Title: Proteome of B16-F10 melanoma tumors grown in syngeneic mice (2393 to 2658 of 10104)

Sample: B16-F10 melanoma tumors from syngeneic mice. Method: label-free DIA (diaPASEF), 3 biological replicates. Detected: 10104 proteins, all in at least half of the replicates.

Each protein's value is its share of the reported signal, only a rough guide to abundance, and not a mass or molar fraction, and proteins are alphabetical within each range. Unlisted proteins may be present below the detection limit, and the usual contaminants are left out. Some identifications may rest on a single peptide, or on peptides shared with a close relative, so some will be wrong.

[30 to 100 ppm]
{"gene_name": "Aak1", "protein": "AP2-associated protein kinase 1"}
{"gene_name": "Abcc4", "protein": "ATP-binding cassette sub-family C member 4"}
{"gene_name": "Abhd6", "protein": "Monoacylglycerol lipase ABHD6"}
{"gene_name": "Abi1", "protein": "Abl interactor 1"}
{"gene_name": "Acot13", "protein": "Acyl-coenzyme A thioesterase 13"}
{"gene_name": "Acsl4", "protein": "Long-chain-fatty-acid--CoA ligase 4"}
{"gene_name": "Adam12", "protein": "Disintegrin and metalloproteinase domain-containing protein 12"}
{"gene_name": "Adnp", "protein": "Activity-dependent neuroprotector homeobox protein"}
{"gene_name": "Agpat2", "protein": "1-acyl-sn-glycerol-3-phosphate acyltransferase beta"}
{"gene_name": "Aimp1", "protein": "Aminoacyl tRNA synthase complex-interacting multifunctional protein 1"}
{"gene_name": "Akr7a2", "protein": "Aflatoxin B1 aldehyde reductase member 2"}
{"gene_name": "Alg3", "protein": "Dol-P-Man:Man(5)GlcNAc(2)-PP-Dol alpha-1,3-mannosyltransferase"}
{"gene_name": "Amfr", "protein": "E3 ubiquitin-protein ligase AMFR"}
{"gene_name": "Anpep", "protein": "Aminopeptidase N"}
{"gene_name": "Apip", "protein": "Methylthioribulose-1-phosphate dehydratase"}
{"gene_name": "Apoc1", "protein": "Apolipoprotein C-I"}
{"gene_name": "Apoc3", "protein": "Apolipoprotein C-III"}
{"gene_name": "Arfgap1", "protein": "ADP-ribosylation factor GTPase-activating protein 1"}
{"gene_name": "Arhgap30", "protein": "Rho GTPase-activating protein 30"}
{"gene_name": "Arhgef1", "protein": "Rho guanine nucleotide exchange factor 1"}
{"gene_name": "Atp2a3", "protein": "Sarcoplasmic/endoplasmic reticulum calcium ATPase 3"}
{"gene_name": "Auh", "protein": "Methylglutaconyl-CoA hydratase, mitochondrial"}
{"gene_name": "Bcat1", "protein": "Branched-chain-amino-acid aminotransferase, cytosolic"}
{"gene_name": "Bckdha", "protein": "2-oxoisovalerate dehydrogenase subunit alpha, mitochondrial"}
{"gene_name": "Bcs1l", "protein": "Mitochondrial chaperone BCS1"}
{"gene_name": "Bola1", "protein": "BolA-like protein 1"}
{"gene_name": "Brd4", "protein": "Bromodomain-containing protein 4"}
{"gene_name": "Bysl", "protein": "Bystin"}
{"gene_name": "C2cd2l", "protein": "Phospholipid transfer protein C2CD2L"}
{"gene_name": "Camk4", "protein": "Calcium/calmodulin-dependent protein kinase type IV"}
{"gene_name": "Cant1", "protein": "Soluble calcium-activated nucleotidase 1"}
{"gene_name": "Card9", "protein": "Caspase recruitment domain-containing protein 9"}
{"gene_name": "Cbx1", "protein": "Chromobox protein homolog 1"}
{"gene_name": "Ccar2", "protein": "Cell cycle and apoptosis regulator protein 2"}
{"gene_name": "Cd151", "protein": "CD151 antigen"}
{"gene_name": "Cdc42bpb", "protein": "Serine/threonine-protein kinase MRCK beta"}
{"gene_name": "Cdk5rap3", "protein": "CDK5 regulatory subunit-associated protein 3"}
{"gene_name": "Cers6", "protein": "Ceramide synthase 6"}
{"gene_name": "Chchd2", "protein": "Coiled-coil-helix-coiled-coil-helix domain-containing protein 2"}
{"gene_name": "Chd4", "protein": "Chromodomain-helicase-DNA-binding protein 4"}
{"gene_name": "Chmp1b1", "protein": "Charged multivesicular body protein 1B1"}
{"gene_name": "Cmpk1", "protein": "UMP-CMP kinase"}
{"gene_name": "Cmtm7", "protein": "CKLF-like MARVEL transmembrane domain-containing protein 7"}
{"gene_name": "Cndp2", "protein": "Cytosolic non-specific dipeptidase"}
{"gene_name": "Cnot1", "protein": "CCR4-NOT transcription complex subunit 1"}
{"gene_name": "Col15a1", "protein": "Collagen alpha-1(XV) chain"}
{"gene_name": "Cops5", "protein": "COP9 signalosome complex subunit 5"}
{"gene_name": "Cops8", "protein": "COP9 signalosome complex subunit 8"}
{"gene_name": "Coq4", "protein": "Ubiquinone biosynthesis protein COQ4 homolog, mitochondrial"}
{"gene_name": "Coq6", "protein": "Ubiquinone biosynthesis monooxygenase COQ6, mitochondrial"}
{"gene_name": "Coq7", "protein": "NADPH-dependent 3-demethoxyubiquinone 3-hydroxylase, mitochondrial"}
{"gene_name": "Coro1b", "protein": "Coronin-1B"}
{"gene_name": "Cox19", "protein": "Cytochrome c oxidase assembly protein COX19"}
{"gene_name": "Cpsf4", "protein": "Cleavage and polyadenylation specificity factor subunit 4"}
{"gene_name": "Cpsf7", "protein": "Cleavage and polyadenylation specificity factor subunit 7"}
{"gene_name": "Ctcf", "protein": "Transcriptional repressor CTCF"}
{"gene_name": "Cul5", "protein": "Cullin-5"}
{"gene_name": "Cwc15", "protein": "Spliceosome-associated protein CWC15 homolog"}
{"gene_name": "Cyrib", "protein": "CYFIP-related Rac1 interactor B"}
{"gene_name": "Dbn1", "protein": "Drebrin"}
{"gene_name": "Dcaf8", "protein": "DDB1- and CUL4-associated factor 8"}
{"gene_name": "Dcn", "protein": "Decorin"}
{"gene_name": "Dctn5", "protein": "Dynactin subunit 5"}
{"gene_name": "Ddx50", "protein": "ATP-dependent RNA helicase DDX50"}
{"gene_name": "Ddx54", "protein": "ATP-dependent RNA helicase DDX54"}
{"gene_name": "Dlg1", "protein": "Disks large homolog 1"}
{"gene_name": "Dnajb6", "protein": "DnaJ homolog subfamily B member 6"}
{"gene_name": "Dnajc8", "protein": "DnaJ homolog subfamily C member 8"}
{"gene_name": "Drg1", "protein": "Developmentally-regulated GTP-binding protein 1"}
{"gene_name": "Dynlrb1", "protein": "Dynein light chain roadblock-type 1"}
{"gene_name": "Echdc1", "protein": "Ethylmalonyl-CoA decarboxylase"}
{"gene_name": "Ehd4", "protein": "EH domain-containing protein 4"}
{"gene_name": "Eif2ak4", "protein": "eIF-2-alpha kinase GCN2"}
{"gene_name": "Eif2b5", "protein": "Translation initiation factor eIF2B subunit epsilon"}
{"gene_name": "Eif4b", "protein": "Eukaryotic translation initiation factor 4B"}
{"gene_name": "Elp1", "protein": "Elongator complex protein 1"}
{"gene_name": "Elp3", "protein": "Elongator complex protein 3"}
{"gene_name": "Emg1", "protein": "Ribosomal RNA small subunit methyltransferase NEP1"}
{"gene_name": "Exosc3", "protein": "Exosome complex component RRP40"}
{"gene_name": "Exosc9", "protein": "Exosome complex component RRP45"}
{"gene_name": "Ezr", "protein": "Ezrin"}
{"gene_name": "Fam177a1", "protein": "Protein FAM177A1"}
{"gene_name": "Fam20b", "protein": "Glycosaminoglycan xylosylkinase"}
{"gene_name": "Farsa", "protein": "Phenylalanine--tRNA ligase alpha subunit"}
{"gene_name": "Flot2", "protein": "Flotillin-2"}
{"gene_name": "Fuca1", "protein": "Tissue alpha-L-fucosidase"}
{"gene_name": "Fyttd1", "protein": "UAP56-interacting factor"}
{"gene_name": "Gapvd1", "protein": "GTPase-activating protein and VPS9 domain-containing protein 1"}
{"gene_name": "Gcdh", "protein": "Glutaryl-CoA dehydrogenase, mitochondrial"}
{"gene_name": "Gck", "protein": "Hexokinase-4"}
{"gene_name": "Gdi1", "protein": "Rab GDP dissociation inhibitor alpha"}
{"gene_name": "Gfer", "protein": "FAD-linked sulfhydryl oxidase ALR"}
{"gene_name": "Ggcx", "protein": "Vitamin K-dependent gamma-carboxylase"}
{"gene_name": "Ggt7", "protein": "Glutathione hydrolase 7"}
{"gene_name": "Gipc1", "protein": "PDZ domain-containing protein GIPC1"}
{"gene_name": "Gm2a", "protein": "Ganglioside GM2 activator"}
{"gene_name": "Gmds", "protein": "GDP-mannose 4,6 dehydratase"}
{"gene_name": "Gnao1", "protein": "Guanine nucleotide-binding protein G(o) subunit alpha"}
{"gene_name": "Gnb4", "protein": "Guanine nucleotide-binding protein subunit beta-4"}
{"gene_name": "Golt1b", "protein": "Vesicle transport protein GOT1B"}
{"gene_name": "Gpr107", "protein": "Protein GPR107"}
{"gene_name": "Gpx8", "protein": "Probable glutathione peroxidase 8"}
{"gene_name": "Gspt2", "protein": "Eukaryotic peptide chain release factor GTP-binding subunit ERF3B"}
{"gene_name": "Gstm5", "protein": "Glutathione S-transferase Mu 5"}
{"gene_name": "Hbb-b2", "protein": "Hemoglobin subunit beta-2"}
{"gene_name": "Hbb-bh1", "protein": "Hemoglobin subunit beta-H1"}
{"gene_name": "Hdac2", "protein": "Histone deacetylase 2"}
{"gene_name": "Hectd1", "protein": "E3 ubiquitin-protein ligase HECTD1"}
{"gene_name": "Hvcn1", "protein": "Voltage-gated hydrogen channel 1"}
{"gene_name": "Idi1", "protein": "Isopentenyl-diphosphate Delta-isomerase 1"}
{"gene_name": "Ifi30", "protein": "Gamma-interferon-inducible lysosomal thiol reductase"}
{"gene_name": "Igkc", "protein": "Immunoglobulin kappa constant"}
{"gene_name": "Imp3", "protein": "U3 small nucleolar ribonucleoprotein protein IMP3"}
{"gene_name": "Inpp5k", "protein": "Inositol polyphosphate 5-phosphatase K"}
{"gene_name": "Itga4", "protein": "Integrin alpha-4"}
{"gene_name": "Itsn2", "protein": "Intersectin-2"}
{"gene_name": "Kcnj13", "protein": "Inward rectifier potassium channel 13"}
{"gene_name": "Kct2", "protein": "Keratinocyte-associated transmembrane protein 2"}
{"gene_name": "Kctd12", "protein": "BTB/POZ domain-containing protein KCTD12"}
{"gene_name": "Kdelr2", "protein": "ER lumen protein-retaining receptor 2"}
{"gene_name": "Kif3a", "protein": "Kinesin-like protein KIF3A"}
{"gene_name": "L2hgdh", "protein": "L-2-hydroxyglutarate dehydrogenase, mitochondrial"}
{"gene_name": "Lamb2", "protein": "Laminin subunit beta-2"}
{"gene_name": "Lancl1", "protein": "Glutathione S-transferase LANCL1"}
{"gene_name": "Lemd3", "protein": "Inner nuclear membrane protein Man1"}
{"gene_name": "Lgmn", "protein": "Legumain"}
{"gene_name": "Lin7c", "protein": "Protein lin-7 homolog C"}
{"gene_name": "Lonp2", "protein": "Lon protease homolog 2, peroxisomal"}
{"gene_name": "Lrrc47", "protein": "Leucine-rich repeat-containing protein 47"}
{"gene_name": "Lrrc57", "protein": "Leucine-rich repeat-containing protein 57"}
{"gene_name": "Lsm2", "protein": "U6 snRNA-associated Sm-like protein LSm2"}
{"gene_name": "Lsm4", "protein": "U6 snRNA-associated Sm-like protein LSm4"}
{"gene_name": "Lyplal1", "protein": "Lysophospholipase-like protein 1"}
{"gene_name": "Marchf5", "protein": "E3 ubiquitin-protein ligase MARCHF5"}
{"gene_name": "Mark3", "protein": "MAP/microtubule affinity-regulating kinase 3"}
{"gene_name": "Me3", "protein": "NADP-dependent malic enzyme, mitochondrial"}
{"gene_name": "Mff", "protein": "Mitochondrial fission factor"}
{"gene_name": "Mgat1", "protein": "Alpha-1,3-mannosyl-glycoprotein 2-beta-N-acetylglucosaminyltransferase"}
{"gene_name": "Mgst1", "protein": "Microsomal glutathione S-transferase 1"}
{"gene_name": "Mix23", "protein": "Protein MIX23"}
{"gene_name": "Mmp14", "protein": "Matrix metalloproteinase-14"}
{"gene_name": "Mphosph10", "protein": "U3 small nucleolar ribonucleoprotein protein MPP10"}
{"gene_name": "Mrpl10", "protein": "Large ribosomal subunit protein uL10m"}
{"gene_name": "Mrpl20", "protein": "Large ribosomal subunit protein bL20m"}
{"gene_name": "Mrpl3", "protein": "Large ribosomal subunit protein uL3m"}
{"gene_name": "Mrpl40", "protein": "Large ribosomal subunit protein mL40"}
{"gene_name": "Mrpl58", "protein": "Large ribosomal subunit protein mL62"}
{"gene_name": "Mrps16", "protein": "Small ribosomal subunit protein bS16m"}
{"gene_name": "Mrps2", "protein": "Small ribosomal subunit protein uS2m"}
{"gene_name": "Msh6", "protein": "DNA mismatch repair protein Msh6"}
{"gene_name": "Msi2", "protein": "RNA-binding protein Musashi homolog 2"}
{"gene_name": "Msto1", "protein": "Protein misato homolog 1"}
{"gene_name": "Mta3", "protein": "Metastasis-associated protein MTA3"}
{"gene_name": "Mtatp6", "protein": "ATP synthase F(0) complex subunit a"}
{"gene_name": "Mtnd5", "protein": "NADH-ubiquinone oxidoreductase chain 5"}
{"gene_name": "Mvp", "protein": "Major vault protein"}
{"gene_name": "Myof", "protein": "Myoferlin"}
{"gene_name": "Naa16", "protein": "N-alpha-acetyltransferase 16, NatA auxiliary subunit"}
{"gene_name": "Nacc1", "protein": "Nucleus accumbens-associated protein 1"}
{"gene_name": "Ndufaf7", "protein": "Protein arginine methyltransferase NDUFAF7, mitochondrial"}
{"gene_name": "Nes", "protein": "Nestin"}
{"gene_name": "Nle1", "protein": "Notchless protein homolog 1"}
{"gene_name": "Npepl1", "protein": "Probable aminopeptidase NPEPL1"}
{"gene_name": "Nrm", "protein": "Nurim"}
{"gene_name": "Nt5c3a", "protein": "Cytosolic 5'-nucleotidase 3A"}
{"gene_name": "Nup58", "protein": "Nucleoporin p58/p45"}
{"gene_name": "Oas1a", "protein": "2'-5'-oligoadenylate synthase 1A"}
{"gene_name": "Oxsr1", "protein": "Serine/threonine-protein kinase OSR1"}
{"gene_name": "P01631", "protein": "Ig kappa chain V-II region 26-10"}
{"gene_name": "Pdcd10", "protein": "Programmed cell death protein 10"}
{"gene_name": "Pdxdc1", "protein": "Pyridoxal-dependent decarboxylase domain-containing protein 1"}
{"gene_name": "Pecr", "protein": "Peroxisomal trans-2-enoyl-CoA reductase"}
{"gene_name": "Pef1", "protein": "Peflin"}
{"gene_name": "Pet117", "protein": "Protein PET117 homolog, mitochondrial"}
{"gene_name": "Pfdn5", "protein": "Prefoldin subunit 5"}
{"gene_name": "Phc2", "protein": "Polyhomeotic-like protein 2"}
{"gene_name": "Piezo1", "protein": "Piezo-type mechanosensitive ion channel component 1"}
{"gene_name": "Pigb", "protein": "GPI alpha-1,2-mannosyltransferase 3"}
{"gene_name": "Pmm2", "protein": "Phosphomannomutase 2"}
{"gene_name": "Pnkd", "protein": "Probable thioesterase PNKD"}
{"gene_name": "Pofut2", "protein": "GDP-fucose protein O-fucosyltransferase 2"}
{"gene_name": "Polr2c", "protein": "DNA-directed RNA polymerase II subunit RPB3"}
{"gene_name": "Polr2e", "protein": "DNA-directed RNA polymerases I, II, and III subunit RPABC1"}
{"gene_name": "Polr2f", "protein": "DNA-directed RNA polymerases I, II, and III subunit RPABC2"}
{"gene_name": "Polr2h", "protein": "DNA-directed RNA polymerases I, II, and III subunit RPABC3"}
{"gene_name": "Ppfibp1", "protein": "Liprin-beta-1"}
{"gene_name": "Ppig", "protein": "Peptidyl-prolyl cis-trans isomerase G"}
{"gene_name": "Ppme1", "protein": "Protein phosphatase methylesterase 1"}
{"gene_name": "Prcp", "protein": "Lysosomal Pro-X carboxypeptidase"}
{"gene_name": "Prpf3", "protein": "U4/U6 small nuclear ribonucleoprotein Prp3"}
{"gene_name": "Prpsap2", "protein": "Phosphoribosyl pyrophosphate synthase-associated protein 2"}
{"gene_name": "Ptpn9", "protein": "Tyrosine-protein phosphatase non-receptor type 9"}
{"gene_name": "Ptprc", "protein": "Receptor-type tyrosine-protein phosphatase C"}
{"gene_name": "Rab23", "protein": "Ras-related protein Rab-23"}
{"gene_name": "Rab24", "protein": "Ras-related protein Rab-24"}
{"gene_name": "Rab3gap2", "protein": "Rab3 GTPase-activating protein non-catalytic subunit"}
{"gene_name": "Rab6b", "protein": "Ras-related protein Rab-6B"}
{"gene_name": "Raver1", "protein": "Ribonucleoprotein PTB-binding 1"}
{"gene_name": "Rbbp9", "protein": "Serine hydrolase RBBP9"}
{"gene_name": "Rcl1", "protein": "RNA 3'-terminal phosphate cyclase-like protein"}
{"gene_name": "Rcn2", "protein": "Reticulocalbin-2"}
{"gene_name": "Rexo2", "protein": "Oligoribonuclease, mitochondrial"}
{"gene_name": "Rft1", "protein": "Man(5)GlcNAc(2)-PP-dolichol translocation protein RFT1"}
{"gene_name": "Ric1", "protein": "Guanine nucleotide exchange factor subunit RIC1"}
{"gene_name": "Rnf126", "protein": "E3 ubiquitin-protein ligase RNF126"}
{"gene_name": "Rpl38", "protein": "Large ribosomal subunit protein eL38"}
{"gene_name": "Rraga", "protein": "Ras-related GTP-binding protein A"}
{"gene_name": "Rrm2", "protein": "Ribonucleoside-diphosphate reductase subunit M2"}
{"gene_name": "S100a13", "protein": "Protein S100-A13"}
{"gene_name": "Samhd1", "protein": "Deoxynucleoside triphosphate triphosphohydrolase SAMHD1"}
{"gene_name": "Sart1", "protein": "U4/U6.U5 tri-snRNP-associated protein 1"}
{"gene_name": "Scyl1", "protein": "N-terminal kinase-like protein"}
{"gene_name": "Selenoh", "protein": "Selenoprotein H"}
{"gene_name": "Sema4c", "protein": "Semaphorin-4C"}
{"gene_name": "Sft2d2", "protein": "Vesicle transport protein SFT2B"}
{"gene_name": "Sin3a", "protein": "Paired amphipathic helix protein Sin3a"}
{"gene_name": "Slc11a2", "protein": "Natural resistance-associated macrophage protein 2"}
{"gene_name": "Slc22a16", "protein": "Solute carrier family 22 member 16"}
{"gene_name": "Slc25a40", "protein": "Mitochondrial glutathione transporter SLC25A40"}
{"gene_name": "Slc25a51", "protein": "Mitochondrial nicotinamide adenine dinucleotide transporter SLC25A51"}
{"gene_name": "Slc27a4", "protein": "Long-chain fatty acid transport protein 4"}
{"gene_name": "Slc39a6", "protein": "Zinc transporter ZIP6"}
{"gene_name": "Smarca2", "protein": "SWI/SNF-related matrix-associated actin-dependent regulator of chromatin subfamily A member 2"}
{"gene_name": "Snx12", "protein": "Sorting nexin-12"}
{"gene_name": "Spint2", "protein": "Kunitz-type protease inhibitor 2"}
{"gene_name": "Stag1", "protein": "Cohesin subunit SA-1"}
{"gene_name": "Stag2", "protein": "Cohesin subunit SA-2"}
{"gene_name": "Stat3", "protein": "Signal transducer and activator of transcription 3"}
{"gene_name": "Strip1", "protein": "Striatin-interacting protein 1"}
{"gene_name": "Stx5", "protein": "Syntaxin-5"}
{"gene_name": "Sun1", "protein": "SUN domain-containing protein 1"}
{"gene_name": "Supt6h", "protein": "Transcription elongation factor SPT6"}
{"gene_name": "Swap70", "protein": "Switch-associated protein 70"}
{"gene_name": "Tax1bp1", "protein": "Tax1-binding protein 1 homolog"}
{"gene_name": "Tbl2", "protein": "Transducin beta-like protein 2"}
{"gene_name": "Tgm2", "protein": "Protein-glutamine gamma-glutamyltransferase 2"}
{"gene_name": "Thbs1", "protein": "Thrombospondin-1"}
{"gene_name": "Timm17a", "protein": "Mitochondrial import inner membrane translocase subunit Tim17-A"}
{"gene_name": "Tjp2", "protein": "Tight junction protein 2"}
{"gene_name": "Tmem115", "protein": "Transmembrane protein 115"}
{"gene_name": "Tmem192", "protein": "Transmembrane protein 192"}
{"gene_name": "Tmem209", "protein": "Transmembrane protein 209"}
{"gene_name": "Trpv2", "protein": "Transient receptor potential cation channel subfamily V member 2"}
{"gene_name": "Tspo", "protein": "Translocator protein"}
{"gene_name": "Txndc17", "protein": "Thioredoxin domain-containing protein 17"}
{"gene_name": "Ubap2l", "protein": "Ubiquitin-associated protein 2-like"}
{"gene_name": "Ube2v2", "protein": "Ubiquitin-conjugating enzyme E2 variant 2"}
{"gene_name": "Ube4a", "protein": "Ubiquitin conjugation factor E4 A"}
{"gene_name": "Ufd1", "protein": "Ubiquitin recognition factor in ER-associated degradation protein 1"}
{"gene_name": "Ufsp2", "protein": "Ufm1-specific protease 2"}
{"gene_name": "Umps", "protein": "Uridine 5'-monophosphate synthase"}
{"gene_name": "Use1", "protein": "Vesicle transport protein USE1"}
{"gene_name": "Usp19", "protein": "Ubiquitin carboxyl-terminal hydrolase 19"}
{"gene_name": "Usp4", "protein": "Ubiquitin carboxyl-terminal hydrolase 4"}
{"gene_name": "Vma12", "protein": "Vacuolar ATPase assembly protein VMA12"}
{"gene_name": "Vps33a", "protein": "Vacuolar protein sorting-associated protein 33A"}
{"gene_name": "Vrk1", "protein": "Serine/threonine-protein kinase VRK1"}
{"gene_name": "Wbp11", "protein": "WW domain-binding protein 11"}
{"gene_name": "Wdr26", "protein": "WD repeat-containing protein 26"}
{"gene_name": "Wdr77", "protein": "Methylosome protein WDR77"}
{"gene_name": "Xrn2", "protein": "5'-3' exoribonuclease 2"}
{"gene_name": "Xxylt1", "protein": "Xyloside xylosyltransferase 1"}
{"gene_name": "Zc3h14", "protein": "Zinc finger CCCH domain-containing protein 14"}
{"gene_name": "Zc3hc1", "protein": "Zinc finger C3HC-type protein 1"}
{"gene_name": "Zcchc8", "protein": "Zinc finger CCHC domain-containing protein 8"}
{"gene_name": "Znf326", "protein": "DBIRD complex subunit ZNF326"}